**TCDM_06958 Thioredoxin-like fold domain-containing protein in Trypanosoma cruzi**

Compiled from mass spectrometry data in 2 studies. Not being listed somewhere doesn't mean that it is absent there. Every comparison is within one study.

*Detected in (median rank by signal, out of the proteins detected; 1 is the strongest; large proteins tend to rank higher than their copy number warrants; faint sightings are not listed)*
* cultured cells | rank 1400 of 3400 (2 studies, 1200 to 1700)

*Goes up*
* metacyclic trypomastigotes vs epimastigotes [Trypanosoma cruzi Sylvio X10 metacyclic trypomastigotes purified from culture vs Trypanosoma cruzi Sylvio X10 epimastigotes from axenic culture]: 1.8× (n=4)

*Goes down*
* amastigotes vs epimastigotes [Trypanosoma cruzi Sylvio X10 amastigotes purified from infected H9-C2 cardiomyocyte cultures vs Trypanosoma cruzi Sylvio X10 epimastigotes from axenic culture]: 2.3× (n=4)
* cell-derived trypomastigotes vs epimastigotes [Trypanosoma cruzi Sylvio X10 cell culture-derived trypomastigotes from infected H9-C2 cardiomyocyte cultures vs Trypanosoma cruzi Sylvio X10 epimastigotes from axenic culture]: 2.7× (n=4)